DG 16:1_20:1

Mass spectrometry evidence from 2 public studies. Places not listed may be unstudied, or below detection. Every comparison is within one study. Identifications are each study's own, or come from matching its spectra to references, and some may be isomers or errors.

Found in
- tongue (Homo sapiens); 1 study
- liver (Mus musculus); 1 study
- liver tumor (Mus musculus); 1 study